**C2CD2L (Phospholipid transfer protein C2CD2L), Homo sapiens [O14523]**

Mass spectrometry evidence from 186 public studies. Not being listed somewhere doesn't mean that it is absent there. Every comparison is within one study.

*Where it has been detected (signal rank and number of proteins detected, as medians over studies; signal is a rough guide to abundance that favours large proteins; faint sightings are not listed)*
- fibroblasts [rank 270 of 4700 (2 studies)]
- blood [rank 670 of 3400 (1 study)]
- perirhinal cortex [rank 820 of 4900 (1 study)]
- CA1 region of hippocampus [rank 1000 of 5300 (1 study)]
- prefrontal cortex [rank 1500 of 8500 (1 study)]
- NCI-H929 cells [rank 1600 of 8500 (1 study)]
- hippocampus [rank 1200 of 4200 (3 studies, 1100 to 2100)]
- premotor cortex [rank 1200 of 3700 (1 study)]
- infected red blood cells (Plasmodium falciparum with Homo sapiens) [rank 870 of 1900 (1 study)]
- entorhinal cortex [rank 1400 of 4800 (1 study)]
- temporal cortex [rank 1400 of 4800 (2 studies, 820 to 2000)]
- substantia nigra [rank 1500 of 5000 (2 studies, 1000 to 2000)]
- temporal lobe [rank 1300 of 3800 (1 study)]
- white matter [rank 1800 of 6900 (1 study)]
- dentate gyrus [rank 1700 of 4900 (1 study)]
- platelets [rank 1400 of 3500 (5 studies, 590 to 1700)]
- cerebral cortex [rank 1800 of 5500 (5 studies, 1500 to 2300)]
- hippocampal graft (Homo sapiens with Mus musculus) [rank 2300 of 7600 (1 study)]
- blood platelets [rank 1600 of 3700 (2 studies, 1500 to 1600)]
- mesenchymal stem cells [rank 2400 of 6800 (1 study)]
- CD4+ T cells [rank 2600 of 7700 (1 study)]
- parietal cortex [rank 1800 of 3700 (1 study)]
- H460 cells [rank 2500 of 6500 (1 study)]
- occipital cortex [rank 1900 of 3800 (1 study)]
- cortical organoids [rank 2500 of 6100 (1 study)]
- brain [rank 2300 of 4900 (4 studies, 1400 to 3100)]
- AML blasts [rank 2400 of 5000 (1 study)]
- JJN-3 cells [rank 3100 of 8400 (1 study)]
- TT cells [rank 3100 of 8100 (1 study)]
- cerebellum [rank 2200 of 3700 (2 studies)]
- NCI-H660 cells [rank 3500 of 9500 (1 study)]
- RKO cells [rank 2800 of 5700 (2 studies, 2300 to 3200)]
- monocyte-derived macrophages [rank 2900 of 6300 (2 studies, 2400 to 3500)]
- LNCaP cells [rank 3500 of 8800 (1 study)]
- jejunal enterocytes [rank 3100 of 6200 (1 study)]
- pelvis bone marrow [rank 2900 of 5500 (1 study)]
- frontal cortex [rank 2400 of 3700 (3 studies, 1400 to 3200)]
- Purkinje cells [rank 2300 of 3400 (1 study)]
- 22Rv1 cells [rank 3500 of 7300 (1 study)]
- peripheral blood mononuclear cells [rank 3300 of 6500 (2 studies, 2900 to 3700)]
- Flp-In T-REx 293 cells [rank 3800 of 8300 (1 study)]
- vertebra bone marrow [rank 3100 of 5400 (1 study)]
- intestinal organoid monolayers (Homo sapiens with microbial community) [rank 3400 of 6300 (1 study)]
- iPSC-derived cortical neurons [rank 3100 of 5500 (2 studies, 2700 to 3600)]
- jejunal mucosa [rank 3400 of 6400 (1 study)]
- prostate cancer cells [rank 3900 of 8400 (2 studies, 3400 to 4400)]
- K029A cells [rank 3400 of 6300 (1 study)]
- PC-3 cells [rank 4100 of 9000 (1 study)]
- prostate cancer organoids [rank 3700 of 7100 (1 study)]
- pleura [rank 3300 of 5500 (1 study)]
- brainstem [rank 2800 of 4000 (1 study)]
- Hs 578T cells [rank 3500 of 5800 (1 study)]
- induced neurons [rank 4300 of 8700 (2 studies, 3900 to 4700)]
- COR-L24 cells [rank 4200 of 8500 (1 study)]
- Ramos cells [rank 3800 of 6600 (1 study)]
- iPSC-derived neurons [rank 3900 of 6900 (3 studies, 3200 to 4500)]
- iPSC-derived dopaminergic neurons [rank 4400 of 8800 (1 study)]
- MDA-MB-468 cells [rank 4300 of 8200 (2 studies, 3300 to 5200)]
- K562 cells [rank 4100 of 7500 (8 studies, middle half 3800 to 5000)]
- HT-1080 cells [rank 4500 of 8900 (1 study)]
- hESC-derived organoids [rank 4100 of 7200 (1 study)]
- THP-1 macrophages [rank 3900 of 6300 (2 studies, 3200 to 4600)]
- MDA-MB-231 cells [rank 4100 of 7100 (8 studies, middle half 3200 to 4800)]
- MFM223 and MDA-MB-231 cells [rank 4100 of 6900 (1 study)]
- Jurkat cells [rank 4100 of 7000 (2 studies, 3900 to 4300)]
- cerebral organoids [rank 4400 of 7800 (1 study)]
- KBM-7 cells [rank 4400 of 7500 (1 study)]
- SK-BR-3 cells [rank 3800 of 5600 (1 study)]
- 1321N1 cells [rank 5300 of 11000 (1 study)]
- SK-N-BE(2) cells [rank 4400 of 7600 (1 study)]
- hepatic stellate cells [rank 4200 of 6400 (1 study)]
- midbrain organoids [rank 4100 of 6300 (1 study)]
- breast tumor [rank 4300 of 6700 (1 study)]
- T47D cells [rank 4100 of 5900 (3 studies, 2000 to 4400)]
- SK-MEL-28 cells [rank 5500 of 11000 (1 study)]
- THP-1 macrophages (Homo sapiens with Vaccinia virus) [rank 4600 of 7200 (1 study)]
- enteroids [rank 4300 of 6300 (1 study)]
- SW480 cells [rank 4800 of 7900 (1 study)]
- iPSC-derived macrophages [rank 4600 of 7200 (2 studies, 3200 to 6000)]
- HAP1 cells [rank 4600 of 7100 (1 study)]
- LS180 cells [rank 5700 of 11000 (1 study)]
- iPSC-derived endothelial cells [rank 4500 of 6700 (1 study)]
- HEK293 cells [rank 5000 of 8100 (4 studies, 4100 to 5900)]
- MM.1S cells [rank 4600 of 6900 (2 studies, 3400 to 5800)]
- lung [rank 5500 of 9800 (2 studies, 4800 to 6300)]
- HCT116 cells [rank 4800 of 7400 (3 studies, 3800 to 5800)]
- glioblastoma cells [rank 4600 of 6800 (2 studies, 4400 to 4900)]
- SW620 cells [rank 5000 of 7900 (1 study)]
- MCF7 cells [rank 5100 of 8000 (4 studies, 2100 to 5600)]
- iPSC-derived neural cells [rank 5100 of 8300 (1 study)]
- SK-MEL-2 cells [rank 5100 of 8000 (1 study)]
- Ishikawa cells [rank 4700 of 6800 (1 study)]
- D283 Med cells [rank 5600 of 9600 (1 study)]
- BE(2)-C cells [rank 5000 of 7400 (1 study)]
- SK-MEL-147 cells [rank 5200 of 8000 (1 study)]
- MV4-11 cells [rank 5000 of 7400 (1 study)]
- cultured breast cell line [rank 4800 of 6900 (1 study)]
- SU.86.86 cells [rank 5200 of 7900 (1 study)]
- Huh7 cells [rank 6100 of 11000 (1 study)]
- valve interstitial cells [rank 5100 of 7600 (1 study)]
- cultured cancer cells [rank 5400 of 8300 (1 study)]
- HMy2.C1R cells [rank 5300 of 7700 (1 study)]
- ARPE-19 cells [rank 5500 of 8300 (1 study)]
- KCNR cells [rank 5600 of 8700 (1 study)]
- LS1034 cells [rank 5400 of 7900 (1 study)]
- MIA PaCa-2 cells [rank 5600 of 8600 (1 study)]
- MAST109 cells [rank 5700 of 8700 (1 study)]
- BT-474 cells [rank 5400 of 7700 (2 studies, 3900 to 6900)]
- kidney tubular epithelial cells [rank 6000 of 9200 (1 study)]
- Mast97 cells [rank 6000 of 8700 (1 study)]
- SW1463 cells [rank 6000 of 8600 (1 study)]
- head and neck squamous cell carcinoma tumor [rank 6200 of 9200 (1 study)]
- PSN1 cells [rank 6100 of 8900 (1 study)]
- SH-SY5Y cells [rank 6300 of 9400 (3 studies, 5600 to 6700)]
- colorectal tumor [rank 6900 of 10000 (1 study)]

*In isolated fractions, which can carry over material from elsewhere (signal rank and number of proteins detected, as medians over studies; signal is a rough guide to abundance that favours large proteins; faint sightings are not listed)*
- red blood cells, membranes [rank 310 of 1100 (1 study)]
- angular gyrus, sarkosyl-insoluble fraction [rank 920 of 7500 (1 study)]
- HIPEC cells, extracellular vesicles [rank 550 of 2200 (1 study)]
- angular gyrus, Sarkosyl-soluble fraction [rank 790 of 4000 (1 study)]
- HEK293T cells, REEP5-positive ER membrane vesicles [rank 840 of 3700 (1 study)]
- cerebral cortex, synaptoneurosomes [rank 1500 of 5400 (1 study)]

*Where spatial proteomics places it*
- endoplasmic reticulum [HEK293 cells, THP-1 cells, iNeurons]

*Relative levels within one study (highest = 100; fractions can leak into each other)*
- T47D cells 100, SUM149PT cells 60, HCC1419 cells 60, MCF7 cells 56, down to CAL-51 cells 40
- TT cells 100, COR-L24 cells 56, SU.86.86 cells 13, KYSE-270 cells 1
- K562 cells 100, SK-MEL-2 cells 57, SK-MEL-147 cells 49, BLM cells 40, down to NCI-H2030 cells 15
- fractions of HEK293T cells: REEP5-positive ER membrane vesicles 100, microsomes 12, whole 5

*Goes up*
- 22Rv1 prostate cancer cells vs benign RWPE-1 cells, both in MEM — human 22Rv1 prostate cancer cells vs human RWPE-1 benign prostate epithelial cells — 4.5× (n=3)
- differentiated cells vs stem cells — differentiated epithelial cells of human colon organoids grown in vitro vs stem cells of human colon organoids grown in vitro — 1.7× (n=3)
- cortical organoids (IDMA medium) vs undifferentiated iPSCs — 10-week cortical organoids differentiated from human induced pluripotent stem cells vs human induced pluripotent stem cells (UCLiOO017-A-1 line) — quantified only in IDMA organoid (n=3)
- cortical organoids (BrainPhys medium) vs undifferentiated iPSCs — 10-week cortical organoids differentiated from human induced pluripotent stem cells vs human induced pluripotent stem cells (UCLiOO017-A-1 line) — quantified only in BrainPhys organoid (n=3)
- polychromatophilic stage vs late basophilic stage — FACS-sorted erythroid cells from in vitro differentiation of human CD34+ hematopoietic stem and progenitor cells — 1.8× (n=4)
- hypoxia (1% O2, 1 week) vs normoxia (21% O2) — human HEK293 wild-type cells — 1.8× (n=3)
- narciclasine (24 h) vs DMSO — human HMC3 microglial cells — 1.5× (n=3)
- Torin2 (24 h) vs DMSO — human HMC3 microglial cells — 1.5× (n=3)
- day 1 vs day 0 of neuronal differentiation — H9 human embryonic stem cells differentiating into induced neurons by NGN2 induction — 1.4× (n=2)
- day 2 vs day 0 of neuronal differentiation — H9 human embryonic stem cells differentiating into induced neurons by NGN2 induction — 2.4× (n=2)
- day 4 vs day 0 of neuronal differentiation — H9 human embryonic stem cells differentiating into induced neurons by NGN2 induction — 2.3× (n=2)
- day 6 vs day 0 of neuronal differentiation — H9 human embryonic stem cells differentiating into induced neurons by NGN2 induction — 3.7× (n=2); this study has 3 more such comparisons
- iPSC-derived endothelial cells (day 21) vs undifferentiated iPSCs — human iPSC-derived endothelial cells vs human induced pluripotent stem cells — 7.9× (n=3)
- day 7 of neuronal differentiation vs undifferentiated iPSCs — human KOLF2.1J iPSCs differentiated into neurons in culture — 9.3× (n=5)
- day 14 of neuronal differentiation vs undifferentiated iPSCs — human KOLF2.1J iPSCs differentiated into neurons in culture — 4.8× (n=5)
- day 21 of neuronal differentiation vs undifferentiated iPSCs — human KOLF2.1J iPSCs differentiated into neurons in culture — 14× (n=5)
- day 28 of neuronal differentiation vs undifferentiated iPSCs — human KOLF2.1J iPSCs differentiated into neurons in culture — 15× (n=5)
- day 5 vs day 3 of doxycycline-induced NGN3 differentiation — human NGN3-inducible iPSC-derived neurons (NGN3m line) differentiated in culture — quantified only in Day 5 (n=3)
- day 4 of differentiation vs day 0 iPSCs — human Ff-I01 iPSCs differentiated into hepatocyte-like cells in 2D culture — 3.1× (n=2)
- day 7 of differentiation vs day 0 iPSCs — human Ff-I01 iPSCs differentiated into hepatocyte-like cells in 2D culture — 3.2× (n=3)
- day 9 of differentiation vs day 0 iPSCs — human Ff-I01 iPSCs differentiated into hepatocyte-like cells in 2D culture — 5.4× (n=3)
- day 11 of differentiation vs day 0 iPSCs — human Ff-I01 iPSCs differentiated into hepatocyte-like cells in 2D culture — 4.1× (n=3); this study has 3 more such comparisons
- apical-out suspension culture vs Matrigel culture, both in differentiation medium for 6 days — human jejunal enteroids derived from adult stem cells — 2.4× (n=4)
- erdafitinib-resistant vs parental — human JMSU1 bladder cancer cells — 1.5× (n=3)
- chronic BRAF-inhibitor resistant vs parental, both DMSO-treated — human K029A melanoma cells — 2.4× (n=3)
- 10-fold excess cysteine vs complete medium (24 h) — human K562 cells — 1.6× (n=4)
- differentiation day 3 (72 h) vs proliferating myoblasts (day -1) — immortalized human KM155C25 skeletal muscle satellite cells — 1.3× (n=3)
- differentiation day 4 (96 h) vs proliferating myoblasts (day -1) — immortalized human KM155C25 skeletal muscle satellite cells — 1.4× (n=3)
- LNCaP prostate cancer cells vs benign RWPE-1 cells, both in MEM — human LNCaP prostate cancer cells vs human RWPE-1 benign prostate epithelial cells — 3.7× (n=3)
- CL1-5 cell line vs CL1-0 cell line — membrane proteins from human lung adenocarcinoma cell lines — 2.9× (n=3)
- TGF-β1 (10 days) vs untreated — human MCF10A cells — 1.3× (n=2)
- long-term estrogen-deprived (LTED) vs parental, both serum-starved and unstimulated — human MCF7 breast cancer cells — 1.5× (n=3)
- tamoxifen-resistant (TAMR) vs parental, both serum-starved and unstimulated — human MCF7 breast cancer cells — 1.9× (n=3)
- long-term estrogen-deprived (LTED) cells in their own estrogen-free medium vs parental cells in normal medium — human MCF7 breast cancer cells — 1.7× (n=3)
- tamoxifen-resistant (TAMR) cells with 4-hydroxytamoxifen vs parental cells in normal medium — human MCF7 breast cancer cells — 1.7× (n=3)
- long-term estrogen deprivation vs parental regular medium — human MCF7 breast cancer cells — 1.7× (n=3)
- WEHI-092 (10 µM, 24 h) vs DMSO — human MDA-MB-231 breast cancer cells — 1.6× (n=5)
- WEHI-092 (24 h) vs DMSO — human MDA-MB-231 breast cancer cells — 1.6× (n=5)
- wheldone (1 µM, 24 h) vs DMSO — human OVCAR3 ovarian cancer cells — 1.6× (n=3)
- 5 uM brequinar (24 h) vs DMSO — human PaTu-8988T pancreatic cancer cells — 1.5× (n=3)
- PC3 prostate cancer cells vs benign RWPE-1 cells, both in MEM — human PC3 prostate cancer cells vs human RWPE-1 benign prostate epithelial cells — 3.1× (n=3)
- chronic vs acute stimulation at day 6 — in vitro stimulated primary human T cells — 2.8× (n=3)
- day 60 vs day 40 — intact dorsal forebrain-enriched telencephalic organoids grown from human H9 embryonic stem cells — 1.5× (n=3)
- day 90 vs day 60 — intact dorsal forebrain-enriched telencephalic organoids grown from human H9 embryonic stem cells — 1.4× (n=3)
- PMA-differentiated M0 macrophages vs undifferentiated THP-1 monocytes — PMA-differentiated human THP-1 macrophages vs human THP-1 cells — 2.2× (n=3)
- prostratin vs untreated — human U1 promonocytic cells latently infected with HIV-1 — 1.5× (n=3)
- DON plus prostratin vs untreated — human U1 promonocytic cells latently infected with HIV-1 — 1.4× (n=3)
- temozolomide for 10 days vs untreated — human U251 glioblastoma cells under continuous temozolomide treatment — 1.7× (n=5)
- TBXT-inhibiting DARPin D4 vs control DARPin E3_5, both with non-targeting sgRNA — human UM-Chor1 chordoma cells expressing Cas9 — 1.5× (n=3)

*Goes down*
- iPSC 201B7 vs parental dermal fibroblasts — human induced pluripotent stem cells 201B7 vs human dermal fibroblasts HDF1388 in culture — quantified only in Fibroblasts (n=3)
- semantic dementia vs non-demented controls — laser-microdissected grey matter of temporal cortex from human post-mortem brain — 1.5× (n=22)

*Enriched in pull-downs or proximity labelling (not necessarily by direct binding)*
- wild-type KRAS PhastID pull-down vs no-bait control — PhastID proximity-labeling streptavidin pull-downs from human A549 cells — quantified only in KRAS WT bait (n=3)
- KRAS G12C PhastID pull-down vs no-bait control — PhastID proximity-labeling streptavidin pull-downs from human A549 cells — quantified only in KRAS G12C bait (n=3)
- KRAS G12V PhastID pull-down vs no-bait control — PhastID proximity-labeling streptavidin pull-downs from human A549 cells — quantified only in KRAS G12V bait (n=3)
- TurboID-CFTR WT pull-down vs non-transfected cells — streptavidin pull-downs of biotinylated proteins from human HEK293 cells — quantified only in TurboID-CFTR WT (n=4)
- LYN-miniTurbo pull-down vs GFP-miniTurbo, both DMSO — streptavidin pull-downs of miniTurbo proximity labelling in human Flp-In T-REx 293 cells — 3.7× (n=3)
- TurboID-TMEM120A vs TurboID-NES — streptavidin pull-downs from ER membrane fractions of human HEK293T cells treated with oleic acid — 11× (n=3)
- IRE1α-TurboID vs V5-TurboID control, both with tunicamycin — streptavidin pull-downs of biotinylated proteins from human HMC-1.2 mast cell leukemia cells expressing IRE1α-TurboID vs streptavidin pull-downs of biotinylated proteins from human HMC-1.2 mast cell leukemia cells expressing V5-TurboID — 6.2× (n=3)
- IRE1β-TurboID vs V5-TurboID control, both with tunicamycin — streptavidin pull-downs of biotinylated proteins from human HMC-1.2 mast cell leukemia cells expressing IRE1β-TurboID vs streptavidin pull-downs of biotinylated proteins from human HMC-1.2 mast cell leukemia cells expressing V5-TurboID — 4.2× (n=3)
- StcE E447D pull-down vs unenriched lysate — StcE E447D mucin pull-downs from human K562 leukemia cell lysate vs human K562 leukemia cell lysate — 310× (n=3)

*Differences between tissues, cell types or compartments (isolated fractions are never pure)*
- nucleus vs cytosol, resting cells — Homo sapiens CD4+ T cells — 4.1× higher (n=3)
- membrane/organelle fraction vs cytosol, resting cells — Homo sapiens CD4+ T cells — 3.2× higher (n=3)
- FOXJ1-positive vs FOXJ1-negative epithelium — laser-microdissected epithelial cells from human fallopian tube lesions and high-grade serous carcinoma — 2.2× higher (n=25)

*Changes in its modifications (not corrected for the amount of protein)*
- S374 phosphorylation (O14523): 10% serum (10 min) vs untreated — human cardiac myocytes (HCM) in culture — 63× lower (n=4)
- S411 phosphorylation (O14523): CRP-XL (10 µg/ml, 5 min) vs resting — washed blood platelets from healthy adult volunteers — 1.4× lower (n=5)
- S411 phosphorylation (O14523): 10% serum (10 min) vs untreated — human DLD-1 cells — 2.3× lower (n=4)
- S411 phosphorylation (O14523): 10% serum (10 min) vs untreated — human HaCaT cells — 1.7× lower (n=4)
- S411 phosphorylation (O14523): long-term estrogen-deprived (LTED) vs parental, both serum-starved and unstimulated — human MCF7 breast cancer cells — 3.5× higher (n=3)
- S411 phosphorylation (O14523): 10% serum (10 min) vs untreated — human ML-1 cells — 5.3× lower (n=4)
- S411 phosphorylation (O14523): kinase-dead DYRK1A(K188R)-SFB vs wild-type DYRK1A-SFB overexpression — human RPE-1 retinal pigment epithelial cells — 1.6× lower (n=4)
- S426 phosphorylation (O14523): CRP-XL (10 µg/ml, 5 min) vs resting — washed blood platelets from healthy adult volunteers — 2.6× higher (n=5)
- S426 phosphorylation (O14523): 10% serum (10 min) vs untreated — human HaCaT cells — 5× higher (n=4)
- S464 phosphorylation (O14523): copanlisib (24 h) vs vehicle control (24 h) — human pancreatic ductal adenocarcinoma cells — 2.2× lower (n=3)
- S464 phosphorylation (O14523): copanlisib plus subasumstat (24 h) vs vehicle control (24 h) — human pancreatic ductal adenocarcinoma cells — 1.8× lower (n=3)
- S468 phosphorylation (O14523): copanlisib (24 h) vs vehicle control (24 h) — human pancreatic ductal adenocarcinoma cells — 2.3× lower (n=3)
- S468 phosphorylation (O14523): copanlisib plus subasumstat (24 h) vs vehicle control (24 h) — human pancreatic ductal adenocarcinoma cells — 2× lower (n=3)
- S502 phosphorylation (O14523): 10% serum (10 min) vs untreated — human DLD-1 cells — 2.6× higher (n=4)
- S502 phosphorylation (O14523): vvDD-IL2 vaccinia virus infection vs mock — human PANC-1 pancreatic carcinoma cells — 1.5× higher (n=4)
- S59 phosphorylation (O14523): DYRK1B-SFB overexpression (doxycycline, 36 h) vs DYRK1B control line — human RPE1 epithelial cells — 1.4× higher (n=2)
- S619 phosphorylation (O14523): orthochromatic stage vs polychromatophilic stage — FACS-sorted erythroid cells from in vitro differentiation of human CD34+ hematopoietic stem and progenitor cells — 2.6× higher (n=4)
- S623 phosphorylation (O14523): orthochromatic stage vs polychromatophilic stage — FACS-sorted erythroid cells from in vitro differentiation of human CD34+ hematopoietic stem and progenitor cells — 2.5× higher (n=4)
- S638 phosphorylation (O14523): 30 min anti-IgM stimulation vs unstimulated, both with DMSO solvent — human BL-2 Burkitt lymphoma cells — 1.4× higher (n=2)
- S660 phosphorylation (O14523): CRP-XL (10 µg/ml, 5 min) vs resting — washed blood platelets from healthy adult volunteers — 4.3× lower (n=5)
- S660 phosphorylation (O14523): SCF (8 min) vs untreated — human skin-derived mast cells cultured from skin — 1.7× lower (n=3)
- S660 phosphorylation (O14523): SCF (8 min) vs untreated — human skin-derived mast cells cultured from foreskin tissue — 1.7× lower (n=3)
- S660 phosphorylation (O14523): LB-100 (4 µM, 12 h) vs untreated — human SW-480 colorectal adenocarcinoma cells — 1.8× lower (n=4)
- S660 and/or S662 phosphorylation (O14523): 2 µM rosiglitazone vs solvent control — differentiated human SGBS adipocytes at day 12 — 1.6× lower (n=4)
- S660 and/or S662 phosphorylation (O14523): differentiated adipocytes (solvent) vs preadipocytes — differentiated human SGBS adipocytes at day 12 vs human SGBS preadipocytes — 3.5× higher (n=4)
- S662 phosphorylation (O14523): monkeypox virus infection (24 h) vs mock — human foreskin fibroblast HFF-1 cells — 2.6× higher (n=5)
- S662 phosphorylation (O14523): activation for 6 h vs unstimulated — human Jurkat T cells — 1.8× lower (n=3)
- S662 phosphorylation (O14523): kinase-dead DYRK1A(K188R)-SFB vs wild-type DYRK1A-SFB overexpression — human RPE-1 retinal pigment epithelial cells — 2.3× lower (n=4)
- S674 phosphorylation (O14523): 10% serum (10 min) vs untreated — human cardiac myocytes (HCM) in culture — 8.2× higher (n=4)
- S674 phosphorylation (O14523): 10% serum (10 min) vs untreated — human ML-1 cells — 7.6× higher (n=4)
- T672 phosphorylation (O14523): CT45 siRNA vs control siRNA, untreated — human 59M ovarian cancer cells — 1.6× higher (n=4)
- T672 phosphorylation (O14523): orthochromatic stage vs polychromatophilic stage — FACS-sorted erythroid cells from in vitro differentiation of human CD34+ hematopoietic stem and progenitor cells — 3.4× higher (n=4)
- T672 phosphorylation (O14523): monkeypox virus infection (24 h) vs mock — human foreskin fibroblast HFF-1 cells — 2× higher (n=5)
- T672 phosphorylation (O14523): 10 µM L41 (72 h) vs untreated — human U251 glioblastoma cells — 1.7× higher (n=4)
- Y407 phosphorylation (O14523): 10% serum (10 min) vs untreated — human cardiac myocytes (HCM) in culture — 13× lower (n=4)